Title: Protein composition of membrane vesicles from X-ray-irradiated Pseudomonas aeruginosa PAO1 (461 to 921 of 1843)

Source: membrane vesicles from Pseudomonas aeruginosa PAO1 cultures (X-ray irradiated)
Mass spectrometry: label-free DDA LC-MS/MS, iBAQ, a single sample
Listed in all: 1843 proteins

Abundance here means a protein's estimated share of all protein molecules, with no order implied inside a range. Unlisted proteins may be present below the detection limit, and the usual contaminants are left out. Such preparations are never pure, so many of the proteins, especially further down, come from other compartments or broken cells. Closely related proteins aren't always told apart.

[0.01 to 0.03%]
ackA, Acetate kinase
aer, Methyl-accepting chemotaxis protein Aer
aguA, Agmatine deiminase
alaS, Alanine--tRNA ligase
algC, Phosphomannomutase/phosphoglucomutase
algU, RNA polymerase sigma-H factor
amiB, N-acetylmuramoyl-L-alanine amidase
aotP, Arginine/ornithine transport ATP-binding protein AotP
apaG, Protein ApaG
arcC, Carbamate kinase
arcD, Arginine/ornithine antiporter
argC, N-acetyl-gamma-glutamyl-phosphate reductase
argH, Argininosuccinate lyase
arnB, UDP-4-amino-4-deoxy-L-arabinose--oxoglutarate aminotransferase
aroC, Chorismate synthase
aroQ1, 3-dehydroquinate dehydratase 1
aruC, Succinylornithine transaminase/acetylornithine aminotransferase
aruG, Arginine N-succinyltransferase subunit beta
aspC, Aspartate aminotransferase
atpB, ATP synthase subunit a
bamE, Outer membrane protein assembly factor BamE
betB, NAD/NADP-dependent betaine aldehyde dehydrogenase
bioF, 8-amino-7-oxononanoate synthase
carA, Carbamoyl phosphate synthase small chain
cc4, Cytochrome c4
ccoO1, Cytochrome c oxidase, cbb3-type, CcoO subunit
chpC, Probable chemotaxis protein
cmoM, tRNA 5-carboxymethoxyuridine methyltransferase
cobI, Precorrin-2 C(20)-methyltransferase
coq7, 3-demethoxyubiquinol 3-hydroxylase
cspA, Major cold shock protein CspA
cysE, O-acetylserine synthase
dapB, 4-hydroxy-tetrahydrodipicolinate reductase
dbpA, RNA helicase DbpA
dcd, dCTP deaminase
dnaA, Chromosomal replication initiator protein DnaA
dnaE, DNA polymerase III subunit alpha
dsbC, Thiol:disulfide interchange protein
eagT6, Effector EagT6
era, GTPase Era
estA, Esterase EstA
etfA, Electron transfer flavoprotein subunit alpha
fabD, Malonyl CoA-acyl carrier protein transacylase
fabF2, 3-oxoacyl-[acyl-carrier-protein] synthase 2
fabV, Enoyl-[acyl-carrier-protein] reductase [NADH]
fimV, Motility hub protein FimV
fklB, Peptidyl-prolyl cis-trans isomerase
fleN, Antiactivator FleN
fleQ, Transcriptional regulator FleQ
folE2, GTP cyclohydrolase 1 2
folP, Dihydropteroate synthase
frr, Ribosome-recycling factor
fruR, Fructose transport system repressor FruR
ftsH, ATP-dependent zinc metalloprotease FtsH
ftsZ, Cell division protein FtsZ
gap, Glyceraldehyde-3-phosphate dehydrogenase
gatA, Glutamyl-tRNA(Gln) amidotransferase subunit A
gatB, Aspartyl/glutamyl-tRNA(Asn/Gln) amidotransferase subunit B
gcvP1, Glycine dehydrogenase (decarboxylating) 1
glcB, Malate synthase G
gph1, Phosphoglycolate phosphatase 1
greB, Transcription elongation factor GreB
guaA, GMP synthase [glutamine-hydrolyzing]
hemN, Oxygen-independent coproporphyrinogen III oxidase
hflX, GTPase HflX
hisH2, Imidazole glycerol phosphate synthase subunit HisH 2
hisZ, ATP phosphoribosyltransferase regulatory subunit
hldD, ADP-L-glycero-D-manno-heptose-6-epimerase
hldE, Bifunctional protein HldE
hom, Homoserine dehydrogenase
htpG, Chaperone protein HtpG
icp, Inhibitor of cysteine peptidase
ileS, Isoleucine--tRNA ligase
ilvA1, L-threonine dehydratase
ilvH, Acetolactate synthase isozyme III small subunit
ispG, 4-hydroxy-3-methylbut-2-en-1-yl diphosphate synthase (flavodoxin)
lasR, Transcriptional activator protein LasR
lepB, Signal peptidase I
lipA, Lipoyl synthase
liuB, Methylcrotonyl-CoA carboxylase, beta-subunit
lolB, Outer-membrane lipoprotein LolB
lptD, LPS-assembly protein LptD
lptH, Lipopolysaccharide export system protein LptH
lpxD, UDP-3-O-acylglucosamine N-acyltransferase
maeA, NAD-dependent malic enzyme
map, Methionine aminopeptidase
metG, Methionine--tRNA ligase
mexT, Transcriptional regulator MexT
mliC, Membrane-bound lysozyme inhibitor of C-type lysozyme
mnmA, tRNA-specific 2-thiouridylase MnmA
mnmC, tRNA 5-methylaminomethyl-2-thiouridine biosynthesis bifunctional protein MnmC
mqo1, Probable malate:quinone oxidoreductase 1
mqo2, Probable malate:quinone oxidoreductase 2
mutS, DNA mismatch repair protein MutS
nadE, NH(3)-dependent NAD(+) synthetase
narH, Respiratory nitrate reductase beta chain
nirJ, Heme d1 biosynthesis protein NirJ
nirL, Siroheme decarboxylase NirL subunit
nnrD, Multifunctional fusion protein
nosZ, Nitrous-oxide reductase
nqrA, Na(+)-translocating NADH-quinone reductase subunit A
nrdB, Ribonucleoside-diphosphate reductase subunit beta
nuoB, NADH-quinone oxidoreductase subunit B
nuoG, NADH-quinone oxidoreductase subunit G
nuoI, NADH-quinone oxidoreductase subunit I
obg, GTPase Obg
ohr, Organic hydroperoxide resistance protein
opdC, Histidine porin OpdC
opr86, Outer membrane protein assembly factor BamA
oprB, Porin B
PA0068, Uncharacterized protein
PA0080, Type VI secretion system lipoprotein TssJ
PA0127, Water stress and hypersensitive response domain-containing protein
PA0165, Nucleoside-binding outer membrane protein
PA0329, UPF0339 protein PA0329
PA0356, HDOD domain-containing protein
PA0421, Tryptophan 2-monooxygenase
PA0429, Nucleotide-diphospho-sugar transferase
PA0449, HotDog ACOT-type domain-containing protein
PA0467, GST N-terminal domain-containing protein
PA0494, Probable acyl-CoA carboxylase subunit
PA0496, Carboxyltransferase domain-containing protein
PA0588, PrkA AAA domain-containing protein
PA0617, Probable bacteriophage protein
PA0636, Bacteriophage tail tape measure C-terminal domain-containing protein
PA0638, Probable bacteriophage protein
PA0641, Probable bacteriophage protein
PA0715, RNA-directed DNA polymerase
PA0745, Probable enoyl-CoA hydratase/isomerase
PA0758, HDOD domain-containing protein
PA0907, Uncharacterized protein
PA1035, Water stress and hypersensitive response domain-containing protein
PA1068, Probable heat shock protein (Hsp90 family)
PA1193, DNA-3-methyladenine glycosylase I
PA1203, Peroxiredoxin
PA1343, Sn-glycerol-3-phosphate transporter
PA1372, DNA helicase
PA1464, Probable purine-binding chemotaxis protein
PA1494, Mucoidy inhibitor MuiA
PA1504, Probable transcriptional regulator
PA1657, Type VI secretion system contractile sheath small subunit
PA1767, Inactive transglutaminase fused to 7 transmembrane helices
PA1769, Putative phosphoenolpyruvate synthase regulatory protein
PA1790, tRNA-(Ms[2]io[6]A)-hydroxylase
PA1890, Probable glutathione S-transferase
PA1913, Uncharacterized protein
PA1961, Probable transcriptional regulator
PA1964, Probable ATP-binding component of ABC transporter
PA2020, Probable transcriptional regulator
PA2110, Carboxyltransferase domain-containing protein
PA2111, Carboxyltransferase domain-containing protein
PA2119, Alcohol dehydrogenase (Zn-dependent)
PA2264, Gluconate 2-dehydrogenase subunit 3 family protein
PA2491, Probable oxidoreductase
PA2634, Isocitrate lyase
PA2695, DUF1615 domain-containing protein
PA2735, Probable restriction-modification system protein
PA2737, HTH merR-type domain-containing protein
PA2800, VacJ family lipoprotein
PA2828, Probable aminotransferase
PA2973, Probable peptidase
PA3019, Probable ATP-binding component of ABC transporter
PA3021, Lysozyme inhibitor LprI-like N-terminal domain-containing protein
PA3084, DUF2797 domain-containing protein
PA3185, Putative glucose-6-phosphate 1-epimerase
PA3196, Uncharacterized protein
PA3289, 3-isopropylmalate dehydratase
PA3341, Probable transcriptional regulator
PA3349, Probable chemotaxis protein
PA3440, SMc04008-like domain-containing protein
PA3453, UPF0502 protein PA3453
PA3455, Polyphosphate:AMP phosphotransferase
PA3613, Xylulose 5-phosphate/Fructose 6-phosphate phosphoketolase N-terminal domain-containing protein
PA3647, Skp-like protein
PA3659, Probable aminotransferase
PA3729, Flotillin family protein
PA3785, Copper chaperone PCu(A)C
PA3798, Probable aminotransferase
PA3827, LPS export ABC transporter permease LptG
PA3913, Probable protease
PA3950, Probable ATP-dependent RNA helicase
PA3981, PhoH-like protein
PA4010, Putative 3-methyladenine DNA glycosylase
PA4026, Probable acetyltransferase
PA4180, Probable acetolactate synthase large subunit
PA4322, AAA+ ATPase domain-containing protein
PA4336, DJ-1/PfpI domain-containing protein
PA4360, Chromosome segregation ATPase
PA4394, Small-conductance mechanosensitive channel
PA4440, Thioesterase domain-containing protein
PA4454, Mce/MlaD domain-containing protein
PA4461, Probable ATP-binding component of ABC transporter
PA4474, Metalloprotease TldD
PA4487, DUF2135 domain-containing protein
PA4499, Probable transcriptional regulator
PA4840, SUI1 domain-containing protein
PA4972, DUF3298 domain-containing protein
PA4974, Probable outer membrane protein
PA4998, Toluene tolerance protein
PA5001, Spore protein YkvP/CgeB glycosyl transferase-like domain-containing protein
PA5004, Probable glycosyl transferase
PA5005, Probable carbamoyl transferase
PA5052, SPOR domain-containing protein
PA5076, Probable binding protein component of ABC transporter
PA5108, Outer membrane protein assembly factor BamE domain-containing protein
PA5120, Secreted protein
PA5195, Heat shock protein 15
PA5232, Multidrug resistance protein MdtA-like alpha-helical hairpin domain-containing protein
PA5258, Heme biosynthesis operon protein HemX
PA5301, Probable transcriptional regulator
PA5313, Probable pyridoxal-dependent aminotransferase
PA5333, DUF4870 domain-containing protein
PA5340, Lipoprotein
PA5364, Probable two-component response regulator
PA5414, Uncharacterized protein
PA5521, Probable short-chain dehydrogenase
PA5528, Tim44-like domain-containing protein
PA5530, Probable MFS dicarboxylate transporter
pcaR, Transcriptional regulator PcaR
pckA, Phosphoenolpyruvate carboxykinase (ATP)
pdxJ, Pyridoxine 5'-phosphate synthase
pheA, Bifunctional chorismate mutase/prephenate dehydratase
pheS, Phenylalanine--tRNA ligase alpha subunit
pheT, Phenylalanine--tRNA ligase beta subunit
phoU, Phosphate-specific transport system accessory protein PhoU homolog
pilE, Type IV pilus non-core minor pilin PilE
pilJ, Protein PilJ
pilM, Type IV pilus inner membrane component PilM
pilO, Type IV pilus inner membrane component PilO
pncB1, Nicotinate phosphoribosyltransferase 1
ppa, Inorganic pyrophosphatase
ppiD, Peptidylprolyl isomerase
ppsA, Phosphoenolpyruvate synthase
proA, Gamma-glutamyl phosphate reductase
proS, Proline--tRNA ligase
pslD, PslD
purB, Adenylosuccinate lyase
purL, Phosphoribosylformylglycinamidine synthase
putA, Bifunctional protein PutA
pyoS5, Pyocin S5
pyrD, Dihydroorotate dehydrogenase (quinone)
radA, DNA repair protein RadA
rapA, RNA polymerase-associated protein RapA
rbfA, Ribosome-binding factor A
recG, ATP-dependent DNA helicase RecG
relA, GTP pyrophosphokinase
rimP, Ribosome maturation factor RimP
rlmD, 23S rRNA (uracil(1939)-C(5))-methyltransferase RlmD
rlmG, Ribosomal RNA large subunit methyltransferase G
rlmH, Ribosomal RNA large subunit methyltransferase H
rlmJ, Ribosomal RNA large subunit methyltransferase J
rlmL, Ribosomal RNA large subunit methyltransferase K/L
rlpA, Endolytic peptidoglycan transglycosylase RlpA
rluE, Ribosomal large subunit pseudouridine synthase E
rmlD, dTDP-4-dehydrorhamnose reductase
roxR, RoxR
rrmA, rRNA methyltransferase
rsmB, Ribosomal RNA small subunit methyltransferase B
rsmC, Ribosomal RNA small subunit methyltransferase C
serS, Serine--tRNA ligase
soj, Chromosome partitioning protein Soj
spdH, Spermidine dehydrogenase, SpdH
speE1, Polyamine aminopropyltransferase 1
spoT, Guanosine-3,5-bis(Diphosphate) 3-pyrophosphohydrolase
spuB, Probable glutamine synthetase
spuD, Putrescine-binding periplasmic protein SpuD
srkA, Stress response kinase A
surE, 5'-nucleotidase SurE
thiD, Phosphomethylpyrimidine kinase
thiE, Thiamine-phosphate synthase
thiG, Thiazole synthase
thiO, Glycine oxidase
thrC, Threonine synthase
tpiA, Triosephosphate isomerase
trpS, Tryptophan--tRNA ligase
trxB1, Thioredoxin reductase
tyrS2, Tyrosine--tRNA ligase 2
waaF, Heptosyltransferase II
waaG, UDP-glucose:(Heptosyl) LPS alpha 1,3-glucosyltransferase WaaG
wbpG, LPS biosynthesis protein WbpG
wzz, O-antigen chain length regulator
xenB, Xenobiotic reductase
xpt, Xanthine phosphoribosyltransferase
zapA, Cell division protein ZapA

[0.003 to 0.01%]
acsA1, Acetyl-coenzyme A synthetase 1
ampDh3, N-acetylmuramoyl-L-alanine amidase
apaH, Bis(5'-nucleosyl)-tetraphosphatase, symmetrical
argS, Arginine--tRNA ligase
bauC, Malonate-semialdehyde dehydrogenase
betA, Oxygen-dependent choline dehydrogenase
bkdA2, 2-oxoisovalerate dehydrogenase subunit beta
braC, Leucine-, isoleucine-, valine-, threonine-, and alanine-binding protein
cafA, Cytoplasmic axial filament protein
ccmH, Cytochrome c-type biogenesis protein CcmH
clpB, Chaperone protein ClpB
clpP2, ATP-dependent Clp protease proteolytic subunit 2
codA, Cytosine deaminase
cycH, Cytochrome c-type biogenesis protein CycH
cysI, Sulfite reductase
cysNC, Bifunctional enzyme CysN/CysC
dapA, 4-hydroxy-tetrahydrodipicolinate synthase
dctA2, C4-dicarboxylate transport protein 2
dnaQ, DNA polymerase III subunit epsilon
dxs, 1-deoxy-D-xylulose-5-phosphate synthase
eco, Ecotin
edd, Phosphogluconate dehydratase
fimL, Scaffold protein FimL
fliD, B-type flagellar hook-associated protein 2
fmt, Methionyl-tRNA formyltransferase
folE1, GTP cyclohydrolase 1 1
ftsE, Cell division ATP-binding protein FtsE
gbt, Glycine betaine transmethylase
gcd, Glucose dehydrogenase
gcdH, Glutaryl-CoA dehydrogenase
glmM, Phosphoglucosamine mutase
glmU, Bifunctional protein GlmU
glnK, Nitrogen regulatory protein P-II 2
glpK2, Glycerol kinase 2
glyS, Glycine--tRNA ligase beta subunit
hemH, Ferrochelatase
hisC1, Histidinol-phosphate aminotransferase 1
hisC2, Histidinol-phosphate aminotransferase 2
hisD, Histidinol dehydrogenase
hisS, Histidine--tRNA ligase
hslO, 33 kDa chaperonin
ilvI, Acetolactate synthase
kdsA, 2-dehydro-3-deoxyphosphooctonate aldolase
ldcA, Lysine decarboxylase LdcA
leuS, Leucine--tRNA ligase
liuR, Regulator of liu genes
lldD, L-lactate dehydrogenase
lolA, Outer-membrane lipoprotein carrier protein
lysA, Diaminopimelate decarboxylase
lysC, Aspartokinase
metZ, O-succinylhomoserine sulfhydrylase
mexB, Multidrug resistance protein MexB
minE, Cell division topological specificity factor
modA, Tungstate/molybdate/chromate-binding protein ModA
mucD, Periplasmic serine endoprotease DegP-like
murC, UDP-N-acetylmuramate--L-alanine ligase
mutY, Adenine DNA glycosylase
nfuA, Fe/S biogenesis protein NfuA
nirD, Siroheme decarboxylase NirD subunit
nqrF, Na(+)-translocating NADH-quinone reductase subunit F
opgH, Glucans biosynthesis glucosyltransferase H
oxyR, OxyR
PA0020, LysM domain-containing protein
PA0126, Lipoprotein
PA0233, Probable transcriptional regulator
PA0359, Multidrug transporter
PA0372, Probable zinc protease
PA0400, Probable cystathionine gamma-lyase
PA0457, Retropepsin-like aspartic endopeptidase domain-containing protein
PA0506, Probable acyl-CoA dehydrogenase
PA0616, Uncharacterized protein
PA0642, Uncharacterized protein
PA0653, OsmC family protein
PA0759, Folate-binding protein
PA0910, Phage neck terminator protein gp12-like domain-containing protein
PA0938, Chain-length determining protein
PA0955, Lipoprotein
PA1041, Probable outer membrane protein
PA1090, MobA-like NTP transferase domain-containing protein
PA1116, S1 motif domain-containing protein
PA1164, tRNA threonylcarbamoyladenosine dehydratase
PA1287, Glutathione peroxidase
PA1462, Probable plasmid partitioning protein
PA1746, Macro domain-containing protein
PA1965, Lipoprotein
PA2252, Probable AGCS sodium/alanine/glycine symporter
PA2266, Probable cytochrome c
PA2323, Probable glyceraldehyde-3-phosphate dehydrogenase
PA2463, POTRA domain-containing protein
PA2483, Luciferase-like monooxygenase
PA2551, Probable transcriptional regulator
PA2630, JmjC domain-containing protein
PA2730, HrgA protein
PA2734, Restriction endonuclease subunit S
PA2756, Uncharacterized protein
PA2776, FAD dependent oxidoreductase domain-containing protein
PA2821, Probable glutathione S-transferase
PA2902, Solute-binding protein family 3/N-terminal domain-containing protein
PA3130, Acyl-CoA thioesterase
PA3302, MaoC-like domain-containing protein
PA3317, Outer membrane lipoprotein
PA3483, DUF4349 domain-containing protein
PA3753, Uncharacterized protein PA3753
PA3759, Probable aminotransferase
PA3778, Probable transcriptional regulator
PA3949, TIGR03862 family flavoprotein
PA3992, Lytic murein transglycosylase
PA4059, Methyltransferase
PA4079, Probable dehydrogenase
PA4115, Pyrimidine/purine nucleotide 5'-monophosphate nucleosidase
PA4162, Probable short-chain dehydrogenase
PA4445, GTP cyclohydrolase 1 type 2 homolog
PA4465, Nucleotide-binding protein PA4465
PA4558, Peptidyl-prolyl cis-trans isomerase
PA4571, Probable cytochrome c
PA4675, Probable TonB-dependent receptor
PA4701, Aminoglycoside phosphotransferase domain-containing protein
PA4715, Probable aminotransferase
PA4772, Probable ferredoxin
PA4842, DUF2333 family protein
PA4916, Nudix hydrolase domain-containing protein
PA4924, LysM domain-containing protein
PA5027, UspA domain-containing protein
PA5028, AAA domain-containing protein
PA5064, Ubiquinone biosynthesis accessory factor UbiJ
PA5115, Methyltransferase domain-containing protein
PA5146, AsmA domain-containing protein
PA5196, Retropepsin-like aspartic endopeptidase domain-containing protein
PA5229, EVE domain-containing protein
PA5279, DUF484 family protein
PA5335, YicC family protein
PA5359, Lipoprotein
PA5440, Probable peptidase
PA5459, Methyltransferase type 11 domain-containing protein
PA5502, Lipoprotein
PA5507, Isochorismatase-like domain-containing protein
parE, DNA topoisomerase 4 subunit B
pctC, Methyl-accepting chemotaxis protein PctC
pgk, Phosphoglycerate kinase
phoQ, Two-component sensor PhoQ
pilQ, Fimbrial assembly protein PilQ
pmpR, Transcriptional regulatory protein PmpR
pqsL, Probable FAD-dependent monooxygenase
prmB, Ribosomal protein uL3 glutamine methyltransferase
pth, Peptidyl-tRNA hydrolase
purC, Phosphoribosylaminoimidazole-succinocarboxamide synthase
purH, Bifunctional purine biosynthesis protein PurH
purM, Phosphoribosylformylglycinamidine cyclo-ligase
pyrE, Orotate phosphoribosyltransferase
pyrF, Orotidine 5'-phosphate decarboxylase
pyrH, Uridylate kinase
rep, ATP-dependent DNA helicase Rep
ribD, Riboflavin biosynthesis protein RibD
rlmF, Ribosomal RNA large subunit methyltransferase F
rlmM, Ribosomal RNA large subunit methyltransferase M
rmlB, dTDP-glucose 4,6-dehydratase
rppH, RNA pyrophosphohydrolase
rsgA, Small ribosomal subunit biogenesis GTPase RsgA
rsmG, Ribosomal RNA small subunit methyltransferase G
rtcR, Transcriptional regulator RtcR
ruvC, Crossover junction endodeoxyribonuclease RuvC
selA, L-seryl-tRNA(Sec) selenium transferase
selD, Selenide, water dikinase
spuE, Spermidine-binding periplasmic protein SpuE
sspA, Stringent starvation protein A
surA, Chaperone SurA
tal, Transaldolase
tesA, Esterase TesA
thiI, tRNA sulfurtransferase
trhO, tRNA uridine(34) hydroxylase
truA, tRNA pseudouridine synthase A
truD, tRNA pseudouridine synthase D
tssB1, Type VI secretion system sheath protein TssB1
tssC1, Type VI secretion system sheath protein TssC1
valS, Valine--tRNA ligase
zipA, Cell division protein ZipA
zwf, Glucose-6-phosphate 1-dehydrogenase